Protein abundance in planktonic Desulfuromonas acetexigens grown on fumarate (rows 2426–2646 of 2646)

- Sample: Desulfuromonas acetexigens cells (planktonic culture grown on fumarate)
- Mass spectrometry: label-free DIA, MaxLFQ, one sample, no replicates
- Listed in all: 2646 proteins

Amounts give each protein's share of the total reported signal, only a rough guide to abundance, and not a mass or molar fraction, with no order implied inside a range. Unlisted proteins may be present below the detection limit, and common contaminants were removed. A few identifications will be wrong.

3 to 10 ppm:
gene_name	protein_id	description
blaOXA	A0A550JH18	Beta-lactamase
cbiA	A0A550J3Q2	Cobyrinate a,c-diamide synthase
clpS	A0A550J989	ATP-dependent Clp protease adapter protein ClpS
coaE	A0A550J5S2	Dephospho-CoA kinase
dtd	A0A550JF33	D-aminoacyl-tRNA deacylase
fdhD	A0A550J7U1	Multifunctional fusion protein
FL622_00005	A0A550JK75	Uncharacterized protein
FL622_00040	A0A550JKB1	TolC family protein
FL622_00265	A0A550JKA5	DUF2281 domain-containing protein
FL622_00310	A0A550JKB5	CopG family transcriptional regulator
FL622_00320	A0A550JKD7	Type II toxin-antitoxin system VapC family toxin
FL622_00325	A0A550JKF2	Type II toxin-antitoxin system Phd/YefM family antitoxin
FL622_00740	A0A550JKL2	ATP-binding protein
FL622_00815	A0A550JKP5	YchJ family protein
FL622_00955	A0A550JKN9	Bacteriohemerythrin
FL622_00960	A0A550JKQ4	4'-phosphopantetheinyl transferase superfamily protein
FL622_00985	A0A550JKQ6	Bax inhibitor-1/YccA family protein
FL622_01110	A0A550JKW1	Tetratricopeptide repeat protein
FL622_01155	A0A550JKS3	Response regulator
FL622_01335	A0A550JKZ9	Probable membrane transporter protein
FL622_01495	A0A550JL22	Antitoxin
FL622_01840	A0A550JL65	Methyltransferase domain-containing protein
FL622_01855	A0A550JL46	Response regulator
FL622_01955	A0A550JL96	Radical SAM protein
FL622_01965	A0A550JL82	Response regulator
FL622_02155	A0A550JLB2	Uncharacterized protein
FL622_02465	A0A550JLM4	DUF503 domain-containing protein
FL622_02545	A0A550JLI5	Glycosyltransferase
FL622_02660	A0A550JLL3	DUF2489 domain-containing protein
FL622_02700	A0A550JLL5	NUDIX hydrolase
FL622_02875	A0A550JIK5	HEPN domain-containing protein
FL622_02880	A0A550JIM6	Nucleotidyltransferase domain-containing protein
FL622_02915	A0A550JIN4	Phosphate ABC transporter ATP-binding protein
FL622_03210	A0A550JIR5	Serine/threonine-protein phosphatase
FL622_03225	A0A550JIR8	IPT/TIG domain-containing protein
FL622_03640	A0A550JJ03	Curli production assembly/transport component CsgG
FL622_03930	A0A550JJ58	Aminotransferase class I/II-fold pyridoxal phosphate-dependent enzyme
FL622_04045	A0A550JJ80	Secreted protein
FL622_04065	A0A550JJ73	Methyltransferase
FL622_04070	A0A550JJ75	TonB-dependent receptor
FL622_04375	A0A550JJD9	histidine kinase
FL622_04540	A0A550JJG3	Glycosyltransferase family 2 protein
FL622_04610	A0A550JJI1	Arc family DNA-binding protein
FL622_04625	A0A550JJJ5	AbrB/MazE/SpoVT family DNA-binding domain-containing protein
FL622_04650	A0A550JJI7	TIGR03790 family protein
FL622_04750	A0A550JJK7	Methyltransferase domain-containing protein
FL622_04845	A0A550JHV4	Four helix bundle protein
FL622_04945	A0A550JH43	YedE-related selenium metabolism membrane protein
FL622_05060	A0A550JH88	DUF4868 domain-containing protein
FL622_05175	A0A550JHA4	Lytic transglycosylase domain-containing protein
FL622_05315	A0A550JHA9	Uncharacterized protein
FL622_05565	A0A550JHH4	M6 family metalloprotease domain-containing protein
FL622_05590	A0A550JHG6	Phage tail protein I
FL622_05600	A0A550JHG8	Putative baseplate assembly protein
FL622_05670	A0A550JHJ1	HEAT repeat domain-containing protein
FL622_05675	A0A550JHL6	DUF4157 domain-containing protein
FL622_05680	A0A550JHK7	ATP-binding protein
FL622_05750	A0A550JHK1	Type II toxin-antitoxin system RelE/ParE family toxin
FL622_05780	A0A550JHN1	4Fe-4S ferredoxin
FL622_05855	A0A550JHM5	Nucleotidyltransferase domain-containing protein
FL622_06005	A0A550JHP5	DUF86 domain-containing protein
FL622_06240	A0A550JHU1	Phosphoesterase
FL622_06420	A0A550JG74	IS3 family transposase
FL622_06475	A0A550JG86	YkgJ family cysteine cluster protein
FL622_06570	A0A550JGA4	DUF1963 domain-containing protein
FL622_06635	A0A550JGB3	VOC domain-containing protein
FL622_06710	A0A550JGC7	M48 family metallopeptidase
FL622_06855	A0A550JGJ3	Calcium/sodium antiporter
FL622_06870	A0A550JGG0	Chalcone isomerase domain-containing protein
FL622_06880	A0A550JGF3	DUF1295 domain-containing protein
FL622_06895	A0A550JGG1	DUF1365 domain-containing protein
FL622_06900	A0A550JGF6	Class I SAM-dependent methyltransferase
FL622_06970	A0A550JGI1	Cytochrome c3 family protein
FL622_07290	A0A550JGN2	Methionyl-tRNA formyltransferase
FL622_07355	A0A550JGQ6	Diguanylate cyclase
FL622_07410	A0A550JGQ7	HypC/HybG/HupF family hydrogenase formation chaperone
FL622_07575	A0A550JGW3	PRTRC system protein E
FL622_07610	A0A550JGW7	CopG family transcriptional regulator
FL622_07810	A0A550JGX7	MATE family efflux transporter
FL622_07920	A0A550JEW3	Antitoxin
FL622_07930	A0A550JES5	ApeA N-terminal domain-containing protein
FL622_07975	A0A550JEV6	Thioredoxin family protein
FL622_08130	A0A550JEX4	Response regulator
FL622_08210	A0A550JF00	HAMP domain-containing protein
FL622_08280	A0A550JEY0	HEPN domain-containing protein
FL622_08285	A0A550JF12	Nucleotidyltransferase domain-containing protein
FL622_08390	A0A550JF30	Nucleotidyltransferase domain-containing protein
FL622_08590	A0A550JF49	Nucleotidyltransferase
FL622_08710	A0A550JF88	Nucleotidyltransferase domain-containing protein
FL622_08715	A0A550JF84	HEPN domain-containing protein
FL622_08840	A0A550JFA0	Dinitrogenase iron-molybdenum cofactor biosynthesis domain-containing protein
FL622_08850	A0A550JFB4	Dinitrogenase iron-molybdenum cofactor biosynthesis protein
FL622_08970	A0A550JFD6	Dabb family protein
FL622_08985	A0A550JFE0	DEAD/DEAH box helicase
FL622_09215	A0A550JFI9	TRAP transporter large permease protein
FL622_09290	A0A550JFJ2	PpiC domain-containing protein
FL622_09445	A0A550JD65	LysM peptidoglycan-binding domain-containing protein
FL622_09505	A0A550JD10	DUF4197 domain-containing protein
FL622_09630	A0A550JD34	DUF3828 domain-containing protein
FL622_09715	A0A550JD90	ABC transporter substrate-binding protein
FL622_09880	A0A550JDD4	Porin
FL622_10225	A0A550JDH9	MerR family transcriptional regulator
FL622_10290	A0A550JDJ6	Right-handed parallel beta-helix repeat-containing protein
FL622_10350	A0A550JBL5	Cobalamin-binding protein
FL622_10775	A0A550JBZ9	HupE/UreJ family protein
FL622_10790	A0A550JBE1	Metal-sensitive transcriptional regulator
FL622_10845	A0A550JBE4	Lipoprotein
FL622_10850	A0A550JBP2	Efflux RND transporter permease subunit
FL622_10855	A0A550JBW0	Efflux RND transporter periplasmic adaptor subunit
FL622_10875	A0A550JBF7	DNA metabolism protein
FL622_10880	A0A550JBN5	Putative DNA modification/repair radical SAM protein
FL622_10915	A0A550JBJ2	Response regulator transcription factor
FL622_10975	A0A550JBI1	JAB domain-containing protein
FL622_11080	A0A550JBU9	ATP-grasp domain-containing protein
FL622_11140	A0A550JBV6	ABC transporter permease
FL622_11325	A0A550JAM1	Transporter
FL622_11435	A0A550JAP1	Uncharacterized protein
FL622_11755	A0A550JAL0	Glycosyltransferase
FL622_11915	A0A550JAQ6	4Fe-4S dicluster domain-containing protein
FL622_12070	A0A550JAX0	Cell division protein ZapA
FL622_12145	A0A550J8T4	Uncharacterized protein
FL622_12170	A0A550J968	GreA/GreB family elongation factor
FL622_12545	A0A550J9E1	MFS transporter
FL622_12650	A0A550J9F9	DUF104 domain-containing protein
FL622_12685	A0A550J945	ChbG/HpnK family deacetylase
FL622_12750	A0A550J992	tRNA1(Val) (Adenine(37)-N6)-methyltransferase
FL622_12760	A0A550J9G4	Tetratricopeptide repeat protein
FL622_12810	A0A550J9H6	Cytochrome C
FL622_12815	A0A550J969	Transposase
FL622_12900	A0A550J986	CopG family transcriptional regulator
FL622_12920	A0A550J879	Cadherin repeat domain-containing protein
FL622_12965	A0A550J881	Alpha/beta fold hydrolase
FL622_13425	A0A550J8K9	Radical SAM protein
FL622_13660	A0A550J8A9	HesA/MoeB/ThiF family protein
FL622_13720	A0A550J884	Uncharacterized protein
FL622_13795	A0A550J7Z5	glutamate synthase (NADPH)
FL622_13915	A0A550J807	DUF4212 domain-containing protein
FL622_14090	A0A550J7A2	SEC-C domain-containing protein
FL622_14115	A0A550J7K4	Antitoxin
FL622_14135	A0A550J7C3	Uncharacterized protein
FL622_14170	A0A550J7L4	Antitoxin
FL622_14185	A0A550J7D9	DUF2384 domain-containing protein
FL622_14270	A0A550J7K2	5,10-methylenetetrahydrofolate reductase
FL622_14565	A0A550J6T2	DNRLRE domain-containing protein
FL622_14790	A0A550J6U6	Response regulator
FL622_15045	A0A550J6I2	IclR family transcriptional regulator
FL622_15170	A0A550J6D6	Phosphatidylglycerophosphatase A
FL622_15330	A0A550J6N8	Type II toxin-antitoxin system HigB family toxin
FL622_15430	A0A550J6F1	YbaK/EbsC family protein
FL622_15585	A0A550J6I9	Response regulator
FL622_16080	A0A550J5J3	Peptidyl-prolyl cis-trans isomerase
FL622_16375	A0A550J5C5	Doubled CXXCH motif domain-containing protein
FL622_16390	A0A550J596	Cytochrome C
FL622_16400	A0A550J5C4	Lipoprotein
FL622_16700	A0A550J429	ABC transporter permease
FL622_16785	A0A550J3T3	Response regulator
FL622_16830	A0A550J3N7	Type II toxin-antitoxin system RelE/ParE family toxin
FL622_16935	A0A550J3M7	Corrinoid adenosyltransferase
FL622_17080	A0A550J3E9	Type II secretion system protein H
FL622_17175	A0A550J2U1	Uncharacterized protein
flgL	A0A550JGM1	Flagellar hook-associated protein 3
fliG	A0A550JIN2	Flagellar motor switch protein FliG
ftsQ	A0A550J6Z6	Cell division protein FtsQ
hemW	A0A550J5I9	Heme chaperone HemW
kbl	A0A550J5X9	2-amino-3-ketobutyrate coenzyme A ligase
lspA	A0A550JGJ2	Lipoprotein signal peptidase
pgaB	A0A550JD91	Poly-beta-1,6-N-acetyl-D-glucosamine N-deacetylase PgaB
pgaD	A0A550JD95	Poly-beta-1,6-N-acetyl-D-glucosamine biosynthesis protein PgaD
phoU	A0A550JIL4	Phosphate-specific transport system accessory protein PhoU
recO	A0A550J666	DNA repair protein RecO
rnpA	A0A550J5H1	Ribonuclease P protein component
selD	A0A550J6P3	Selenide, water dikinase
tadA	A0A550JBC7	tRNA-specific adenosine deaminase
truC	A0A550J5T1	tRNA pseudouridine(65) synthase TruC
tsaE	A0A550JJD1	tRNA threonylcarbamoyladenosine biosynthesis protein TsaE
xerC	A0A550JDC5	Tyrosine recombinase XerC

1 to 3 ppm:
gene	accession	protein_name
FL622_00060	A0A550JK72	Uncharacterized protein
FL622_00085	A0A550JK77	YkgJ family cysteine cluster protein
FL622_00120	A0A550JK96	Uncharacterized protein
FL622_01135	A0A550JKV3	Radical SAM protein
FL622_01810	A0A550JL50	TolC family protein
FL622_01845	A0A550JL44	DUF882 domain-containing protein
FL622_02925	A0A550JIL0	ABC transporter permease subunit
FL622_02975	A0A550JJL2	Chemotaxis protein CheX
FL622_03055	A0A550JIN0	Flagellar assembly protein FliH/Type III secretion system HrpE domain-containing protein
FL622_04145	A0A550JJA4	Cytochrome B5
FL622_04165	A0A550JJ97	Chromosomal replication initiator protein DnaA
FL622_04755	A0A550JJM6	RluA family pseudouridine synthase
FL622_04760	A0A550J3H0	Uncharacterized protein
FL622_05005	A0A550JH58	Thioredoxin family protein
FL622_05025	A0A550JH69	protein-tyrosine-phosphatase
FL622_05185	A0A550JHC3	chorismate mutase
FL622_05190	A0A550JHY5	DAHP synthase ferredoxin-like domain-containing protein
FL622_05470	A0A550JHF5	Mannosyl-glycoprotein endo-beta-N-acetylglucosamidase-like domain-containing protein
FL622_06455	A0A550JG77	DUF2384 domain-containing protein
FL622_07170	A0A550JGM0	Uncharacterized protein
FL622_07335	A0A550JGQ4	Flagellar protein FlgN
FL622_08165	A0A550JEW4	DEAD/DEAH box helicase
FL622_09235	A0A550JFI3	Uncharacterized protein
FL622_09600	A0A550JD72	AEC family transporter
FL622_09955	A0A550JDK6	Smr/MutS family protein
FL622_11085	A0A550JBM1	GNAT family N-acetyltransferase
FL622_11765	A0A550JAU1	cysteine desulfurase
FL622_12485	A0A550J9C9	TRAP transporter large permease protein
FL622_12765	A0A550J960	Flippase-like domain-containing protein
FL622_12910	A0A550J9D3	DUF1640 domain-containing protein
FL622_13300	A0A550J8U7	histidine kinase
FL622_13410	A0A550J8T6	Uncharacterized protein
FL622_14055	A0A550J798	HEPN domain-containing protein
FL622_14095	A0A550J799	Type 1 glutamine amidotransferase domain-containing protein
FL622_15335	A0A550J6E7	Transcriptional regulator
FL622_15445	A0A550J630	Alkylphosphonate utilization protein
FL622_15470	A0A550J636	Ribbon-helix-helix protein, CopG family
FL622_15800	A0A550J5U2	GATA-type domain-containing protein
FL622_16220	A0A550J579	DUF4878 domain-containing protein
FL622_16420	A0A550J5K8	Cytochrome C
folK	A0A550JGB2	2-amino-4-hydroxy-6-hydroxymethyldihydropteridine pyrophosphokinase
ltrA	A0A550J2S8	Group II intron reverse transcriptase/maturase

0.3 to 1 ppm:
gene_name	accession	name
FL622_08035	A0A550JEW6	DUF1104 domain-containing protein
FL622_09115	A0A550JFF8	DUF4105 domain-containing protein
FL622_16975	A0A550J3K3	Uncharacterized protein